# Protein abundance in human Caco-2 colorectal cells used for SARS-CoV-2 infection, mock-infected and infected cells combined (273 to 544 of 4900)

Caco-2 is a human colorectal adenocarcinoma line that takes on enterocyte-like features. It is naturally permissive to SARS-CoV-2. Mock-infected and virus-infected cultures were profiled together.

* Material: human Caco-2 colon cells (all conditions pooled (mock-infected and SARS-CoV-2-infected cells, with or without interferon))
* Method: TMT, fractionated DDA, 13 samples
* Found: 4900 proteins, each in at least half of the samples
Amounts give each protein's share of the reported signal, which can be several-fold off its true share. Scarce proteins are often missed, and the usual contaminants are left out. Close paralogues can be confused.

MDH1 (Malate dehydrogenase, cytoplasmic): 760 ppm; PGD (6-phosphogluconate dehydrogenase, decarboxylating): 750 ppm; SEPTIN7 (Septin-7): 750 ppm; NSUN2 (RNA cytosine C(5)-methyltransferase NSUN2): 750 ppm; SEPTIN9 (Septin-9): 750 ppm; ECHS1 (Enoyl-CoA hydratase, mitochondrial): 750 ppm; SF3A1 (Splicing factor 3A subunit 1): 750 ppm; GMPS (GMP synthase [glutamine-hydrolyzing]): 740 ppm.
RPS3 (Small ribosomal subunit protein uS3): 740 ppm; ERP29 (Endoplasmic reticulum resident protein 29): 740 ppm; PARK7 (Parkinson disease protein 7): 740 ppm; UCHL1 (Ubiquitin carboxyl-terminal hydrolase isozyme L1): 740 ppm; RUVBL1 (RuvB-like 1): 740 ppm; MCM6 (DNA replication licensing factor MCM6): 740 ppm; HADHB (Trifunctional enzyme subunit beta, mitochondrial): 740 ppm; DDX39B (Spliceosome RNA helicase DDX39B): 740 ppm.
ATP2A2 (Sarcoplasmic/endoplasmic reticulum calcium ATPase 2): 730 ppm; ANXA5 (Annexin A5): 730 ppm; RPLP0/RPLP0P6 (Large ribosomal subunit protein uL10): 730 ppm; ALDH7A1 (Alpha-aminoadipic semialdehyde dehydrogenase): 730 ppm; MCM7 (DNA replication licensing factor MCM7): 730 ppm; NHERF1 (Na(+)/H(+) exchange regulatory cofactor NHE-RF1): 730 ppm; SNX5 (Sorting nexin-5): 720 ppm; AKR1C3 (Aldo-keto reductase family 1 member C3): 720 ppm.
PCNA (Proliferating cell nuclear antigen): 720 ppm; PPP2R1A (Serine/threonine-protein phosphatase 2A 65 kDa regulatory subunit A alpha isoform): 720 ppm; LAP3 (Cytosol aminopeptidase): 720 ppm; RPL9 (Large ribosomal subunit protein uL6): 720 ppm; NUDC (Nuclear migration protein nudC): 720 ppm; SF3B1 (Splicing factor 3B subunit 1): 710 ppm; TRAP1 (Heat shock protein 75 kDa, mitochondrial): 710 ppm; SET/SETSIP (Protein SET): 710 ppm.
HSDL2 (Hydroxysteroid dehydrogenase-like protein 2): 710 ppm; NOP2 (28S rRNA (cytosine(4447)-C(5))-methyltransferase): 710 ppm; SLC25A5 (ADP/ATP translocase 2): 710 ppm; RPL23A (Large ribosomal subunit protein uL23): 710 ppm; UPF1 (Regulator of nonsense transcripts 1): 710 ppm; DLAT (Dihydrolipoyllysine-residue acetyltransferase component of pyruvate dehydrogenase complex, mitochondrial): 710 ppm; EIF4A1 (Eukaryotic initiation factor 4A-I): 710 ppm; PSAP (Prosaposin): 700 ppm.
GTF2I (General transcription factor II-I): 700 ppm; RTCB (RNA-splicing ligase RtcB homolog): 700 ppm; RPS27A (Ubiquitin-ribosomal protein eS31 fusion protein): 700 ppm; USP5 (Ubiquitin carboxyl-terminal hydrolase 5): 700 ppm; RPL8 (Large ribosomal subunit protein uL2): 700 ppm; SF3B2 (Splicing factor 3B subunit 2): 690 ppm; RPL13A (Large ribosomal subunit protein uL13): 690 ppm; STRAP (Serine-threonine kinase receptor-associated protein): 690 ppm.
PSMC6 (26S proteasome regulatory subunit 10B): 690 ppm; RARS1 (Arginine--tRNA ligase, cytoplasmic): 690 ppm; PSMA7 (Proteasome subunit alpha type-7): 690 ppm; RALY (RNA-binding protein Raly): 680 ppm; PSMC2 (26S proteasome regulatory subunit 7): 680 ppm; DHX15 (ATP-dependent RNA helicase DHX15): 680 ppm; PSMA6 (Proteasome subunit alpha type-6): 680 ppm; DDX17 (Probable ATP-dependent RNA helicase DDX17): 670 ppm.
NAP1L1 (Nucleosome assembly protein 1-like 1): 670 ppm; HSD17B4 (Peroxisomal multifunctional enzyme type 2): 670 ppm; ALYREF (THO complex subunit 4): 670 ppm; CCT6A (T-complex protein 1 subunit zeta): 670 ppm; RPS17 (Small ribosomal subunit protein eS17): 670 ppm; H1-5 (Histone H1.5): 670 ppm; LMNB2 (Lamin-B2): 670 ppm; ANXA11 (Annexin A11): 670 ppm.
PSMC1 (26S proteasome regulatory subunit 4): 670 ppm; TPM4 (Tropomyosin alpha-4 chain): 660 ppm; HSD17B10 (3-hydroxyacyl-CoA dehydrogenase type-2): 660 ppm; S100A10 (Protein S100-A10): 660 ppm; PRDX2 (Peroxiredoxin-2): 660 ppm; CORO1C (Coronin-1C): 660 ppm; HNRNPDL (Heterogeneous nuclear ribonucleoprotein D-like): 660 ppm; PSMA1 (Proteasome subunit alpha type-1): 650 ppm.
UBA2 (SUMO-activating enzyme subunit 2): 650 ppm; TMSB10 (Thymosin beta-10): 650 ppm; DSTN (Destrin): 650 ppm; OLA1 (Obg-like ATPase 1): 640 ppm; KPNB1 (Importin subunit beta-1): 640 ppm; LCP1 (Plastin-2): 640 ppm; PRPF8 (Pre-mRNA-processing-splicing factor 8): 640 ppm; SHMT2 (Serine hydroxymethyltransferase, mitochondrial): 640 ppm.
JUP (Junction plakoglobin): 640 ppm; PFKP (ATP-dependent 6-phosphofructokinase, platelet type): 640 ppm; RPL12 (Large ribosomal subunit protein uL11): 640 ppm; DBI (Acyl-CoA-binding protein): 640 ppm; HMGB2 (High mobility group protein B2): 640 ppm; GCN1 (Stalled ribosome sensor GCN1): 640 ppm; SRSF1 (Serine/arginine-rich splicing factor 1): 640 ppm; NUDT5 (ADP-sugar pyrophosphatase): 630 ppm.
SRRT (Serrate RNA effector molecule homolog): 630 ppm; ETFB (Electron transfer flavoprotein subunit beta): 630 ppm; ABCE1 (ATP-binding cassette sub-family E member 1): 630 ppm; CES1 (Liver carboxylesterase 1): 620 ppm; PSMD1 (26S proteasome non-ATPase regulatory subunit 1): 620 ppm; SRP72 (Signal recognition particle subunit SRP72): 620 ppm; AIMP1 (Aminoacyl tRNA synthase complex-interacting multifunctional protein 1): 620 ppm; ACIN1 (Apoptotic chromatin condensation inducer in the nucleus): 620 ppm.
STARD10 (START domain-containing protein 10): 620 ppm; BIN1 (Myc box-dependent-interacting protein 1): 620 ppm; PRKCSH (Glucosidase 2 subunit beta): 620 ppm; LIMA1 (LIM domain and actin-binding protein 1): 620 ppm; ANP32B (Acidic leucine-rich nuclear phosphoprotein 32 family member B): 610 ppm; MCM3 (DNA replication licensing factor MCM3): 610 ppm; RPS24 (Small ribosomal subunit protein eS24): 610 ppm; KARS1 (Lysine--tRNA ligase): 610 ppm.
G3BP1 (Ras GTPase-activating protein-binding protein 1): 600 ppm; STAU1 (Double-stranded RNA-binding protein Staufen homolog 1): 600 ppm; TOP2A (DNA topoisomerase 2-alpha): 600 ppm; CTNND1 (Catenin delta-1): 600 ppm; PSMD11 (26S proteasome non-ATPase regulatory subunit 11): 600 ppm; EIF2S1 (Eukaryotic translation initiation factor 2 subunit 1): 600 ppm; SPAG9 (C-Jun-amino-terminal kinase-interacting protein 4): 600 ppm; SEPTIN2 (Septin-2): 590 ppm.
LONP1 (Lon protease homolog, mitochondrial): 590 ppm; UQCRC2 (Cytochrome b-c1 complex subunit 2, mitochondrial): 590 ppm; YWHAQ (14-3-3 protein theta): 590 ppm; GFPT1 (Glutamine--fructose-6-phosphate aminotransferase [isomerizing] 1): 590 ppm; FUS (RNA-binding protein FUS): 590 ppm; IARS2 (Isoleucine--tRNA ligase, mitochondrial): 590 ppm; PDHB (Pyruvate dehydrogenase E1 component subunit beta, mitochondrial): 590 ppm; MANF (Mesencephalic astrocyte-derived neurotrophic factor): 580 ppm.
CDC37 (Hsp90 co-chaperone Cdc37): 580 ppm; DIAPH1 (Protein diaphanous homolog 1): 580 ppm; GLDC (Glycine dehydrogenase (decarboxylating), mitochondrial): 580 ppm; CNN2 (Calponin-2): 580 ppm; PSMC4 (26S proteasome regulatory subunit 6B): 580 ppm; EIF6 (Eukaryotic translation initiation factor 6): 580 ppm; G6PD (Glucose-6-phosphate 1-dehydrogenase): 580 ppm; QARS1 (Glutamine--tRNA ligase): 580 ppm.
RANBP1 (Ran-specific GTPase-activating protein): 580 ppm; MCM5 (DNA replication licensing factor MCM5): 580 ppm; COPB1 (Coatomer subunit beta): 580 ppm; USP14 (Ubiquitin carboxyl-terminal hydrolase 14): 570 ppm; SAE1 (SUMO-activating enzyme subunit 1): 570 ppm; TMOD3 (Tropomodulin-3): 570 ppm; DDX18 (ATP-dependent RNA helicase DDX18): 570 ppm; FKBP3 (Peptidyl-prolyl cis-trans isomerase FKBP3): 570 ppm.
PCMT1 (Protein-L-isoaspartate(D-aspartate) O-methyltransferase): 570 ppm; PPP1CA (Serine/threonine-protein phosphatase PP1-alpha catalytic subunit): 570 ppm; MYL6 (Myosin light chain 6): 570 ppm; SMARCA5 (SWI/SNF-related matrix-associated actin-dependent regulator of chromatin subfamily A member 5): 570 ppm; FARSB (Phenylalanine--tRNA ligase beta subunit): 570 ppm; HSPE1 (10 kDa heat shock protein, mitochondrial): 570 ppm; SQOR (Sulfide:quinone oxidoreductase, mitochondrial): 570 ppm; ADH5 (Alcohol dehydrogenase class-3): 570 ppm.
GLRX3 (Glutaredoxin-3): 560 ppm; RPRD1B (Regulation of nuclear pre-mRNA domain-containing protein 1B): 560 ppm; EIF5 (Eukaryotic translation initiation factor 5): 560 ppm; PHB2 (Prohibitin-2): 560 ppm; AIFM1 (Apoptosis-inducing factor 1, mitochondrial): 560 ppm; ATP5PD (ATP synthase peripheral stalk subunit d, mitochondrial): 560 ppm; SERBP1 (SERPINE1 mRNA-binding protein 1): 560 ppm; VAPB (Vesicle-associated membrane protein-associated protein B/C): 560 ppm.
GSS (Glutathione synthetase): 560 ppm; TARS1 (Threonine--tRNA ligase 1, cytoplasmic): 550 ppm; GLOD4 (Glyoxalase domain-containing protein 4): 550 ppm; CD2AP (CD2-associated protein): 550 ppm; LMO7 (LIM domain only protein 7): 550 ppm; EHD1 (EH domain-containing protein 1): 550 ppm; YWHAB (14-3-3 protein beta/alpha): 550 ppm; EIF2S3/EIF2S3B (Eukaryotic translation initiation factor 2 subunit 3): 550 ppm.
EEF1D (Elongation factor 1-delta): 550 ppm; RPS19 (Small ribosomal subunit protein eS19): 550 ppm; HNRNPUL1 (Heterogeneous nuclear ribonucleoprotein U-like protein 1): 540 ppm; NOP58 (Nucleolar protein 58): 540 ppm; COPB2 (Coatomer subunit beta'): 540 ppm; RTRAF (RNA transcription, translation and transport factor protein): 540 ppm; EPB41L2 (Band 4.1-like protein 2): 540 ppm; ABCF1 (ATP-binding cassette sub-family F member 1): 540 ppm.
EML4 (Echinoderm microtubule-associated protein-like 4): 540 ppm; PSMD3 (26S proteasome non-ATPase regulatory subunit 3): 540 ppm; SDHA (Succinate dehydrogenase [ubiquinone] flavoprotein subunit, mitochondrial): 540 ppm; NANS (N-acetylneuraminate-9-phosphate synthase): 540 ppm; CDK1 (Cyclin-dependent kinase 1): 530 ppm; MARS1 (Methionine--tRNA ligase, cytoplasmic): 530 ppm; PTBP1 (Polypyrimidine tract-binding protein 1): 530 ppm; PPM1G (Protein phosphatase 1G): 530 ppm.
SORD (Sorbitol dehydrogenase): 530 ppm; CGN (Cingulin): 530 ppm; TFRC (Transferrin receptor protein 1): 530 ppm; PSME1 (Proteasome activator complex subunit 1): 520 ppm; NASP (Nuclear autoantigenic sperm protein): 520 ppm; CBR1 (Carbonyl reductase [NADPH] 1): 520 ppm; STOML2 (Stomatin-like protein 2, mitochondrial): 520 ppm; ACTR2 (Actin-related protein 2): 520 ppm.
BANF1 (Barrier-to-autointegration factor): 520 ppm; FBL (rRNA 2'-O-methyltransferase fibrillarin): 520 ppm; SOD1 (Superoxide dismutase [Cu-Zn]): 520 ppm; LAMC1 (Laminin subunit gamma-1): 520 ppm; RACK1 (Small ribosomal subunit protein RACK1): 520 ppm; SBDS (Ribosome maturation protein SBDS): 510 ppm; RCC2 (Protein RCC2): 510 ppm; CAND1 (Cullin-associated NEDD8-dissociated protein 1): 510 ppm.
IPO5 (Importin-5): 510 ppm; RPS9 (Small ribosomal subunit protein uS4): 510 ppm; RAB1A (Ras-related protein Rab-1A): 510 ppm; CAPRIN1 (Caprin-1): 510 ppm; 9b (ORF9b protein) from Severe acute respiratory syndrome coronavirus 2: 510 ppm; ADAR (Double-stranded RNA-specific adenosine deaminase): 510 ppm; HNRNPH1 (Heterogeneous nuclear ribonucleoprotein H): 510 ppm; HNRNPA0 (Heterogeneous nuclear ribonucleoprotein A0): 510 ppm.
GPD2 (Glycerol-3-phosphate dehydrogenase, mitochondrial): 510 ppm; PTGES3 (Prostaglandin E synthase 3): 510 ppm; SNRPD2 (Small nuclear ribonucleoprotein Sm D2): 510 ppm; EIF5B (Eukaryotic translation initiation factor 5B): 500 ppm; ATP5F1C (ATP synthase F(1) complex subunit gamma, mitochondrial): 500 ppm; AGPS (Alkyldihydroxyacetonephosphate synthase, peroxisomal): 500 ppm; EFTUD2 (116 kDa U5 small nuclear ribonucleoprotein component): 500 ppm; TOMM70 (Mitochondrial import receptor subunit TOM70): 500 ppm.
NOP56 (Nucleolar protein 56): 500 ppm; RPS13 (Small ribosomal subunit protein uS15): 500 ppm; LARS1 (Leucine--tRNA ligase, cytoplasmic): 500 ppm; ALDOC (Fructose-bisphosphate aldolase C): 500 ppm; NIT2 (Omega-amidase NIT2): 500 ppm; COTL1 (Coactosin-like protein): 500 ppm; HNRNPH3 (Heterogeneous nuclear ribonucleoprotein H3): 490 ppm; PKP2 (Plakophilin-2): 490 ppm.
SNX2 (Sorting nexin-2): 490 ppm; SAFB (Scaffold attachment factor B1): 490 ppm; FEN1 (Flap endonuclease 1): 490 ppm; SLC3A2 (Amino acid transporter heavy chain SLC3A2): 490 ppm; LAMB1 (Laminin subunit beta-1): 490 ppm; NACA (Nascent polypeptide-associated complex subunit alpha, muscle-specific form): 490 ppm; TUBA1C (Tubulin alpha-1C chain): 490 ppm; DPP4 (Dipeptidyl peptidase 4): 480 ppm.
TPD52L2 (Tumor protein D54): 480 ppm; PSMA5 (Proteasome subunit alpha type-5): 480 ppm; EIF2S2 (Eukaryotic translation initiation factor 2 subunit 2): 480 ppm; RBM39 (RNA-binding protein 39): 480 ppm; DEK (Protein DEK): 480 ppm; ATP5PO (ATP synthase peripheral stalk subunit OSCP, mitochondrial): 480 ppm; SF3B3 (Splicing factor 3B subunit 3): 480 ppm; YARS1 (Tyrosine--tRNA ligase, cytoplasmic): 480 ppm.
RPL6 (Large ribosomal subunit protein eL6): 480 ppm; CCAR2 (Cell cycle and apoptosis regulator protein 2): 480 ppm; DDX3X (ATP-dependent RNA helicase DDX3X): 480 ppm; EPCAM (Epithelial cell adhesion molecule): 480 ppm; DNAJC9 (DnaJ homolog subfamily C member 9): 470 ppm; GLS (Glutaminase kidney isoform, mitochondrial): 470 ppm; IDE (Insulin-degrading enzyme): 470 ppm; EEF1G (Elongation factor 1-gamma): 470 ppm.
IGF2BP2 (Insulin-like growth factor 2 mRNA-binding protein 2): 470 ppm; H2AX (Histone H2AX): 470 ppm; DBN1 (Drebrin): 470 ppm; RPS11 (Small ribosomal subunit protein uS17): 470 ppm; TES (Testin): 470 ppm; GTPBP4 (GTP-binding protein 4): 470 ppm; PDCD11 (Protein RRP5 homolog): 470 ppm; AKR1C1 (Aldo-keto reductase family 1 member C1): 470 ppm.
ACSL3 (Fatty acid CoA ligase Acsl3): 460 ppm; TNPO1 (Transportin-1): 460 ppm; RPL30 (Large ribosomal subunit protein eL30): 460 ppm; ARHGDIA (Rho GDP-dissociation inhibitor 1): 460 ppm; RPL38 (Large ribosomal subunit protein eL38): 460 ppm; USO1 (General vesicular transport factor p115): 460 ppm; LTA4H (Leukotriene A-4 hydrolase): 460 ppm; HMGCS1 (Hydroxymethylglutaryl-CoA synthase, cytoplasmic): 460 ppm.
CDC5L (Cell division cycle 5-like protein): 460 ppm; TOMM34 (Mitochondrial import receptor subunit TOM34): 460 ppm; PRPF19 (Pre-mRNA-processing factor 19): 460 ppm; SHTN1 (Shootin-1): 460 ppm; NARS1 (Asparagine--tRNA ligase, cytoplasmic): 460 ppm; PSPC1 (Paraspeckle component 1): 460 ppm; ROCK2 (Rho-associated protein kinase 2): 460 ppm; SKP1 (S-phase kinase-associated protein 1): 450 ppm.
RPL10 (Large ribosomal subunit protein uL16): 450 ppm; RPL13 (Large ribosomal subunit protein eL13): 450 ppm; GOLGA4 (Golgin subfamily A member 4): 450 ppm; UBE2L3/UBE2L5 (Ubiquitin-conjugating enzyme E2 L3): 450 ppm; TCOF1 (Treacle protein): 450 ppm; RPL18A (Large ribosomal subunit protein eL20): 450 ppm; PUF60 (Poly(U)-binding-splicing factor PUF60): 450 ppm; RPA1 (Replication protein A 70 kDa DNA-binding subunit): 450 ppm.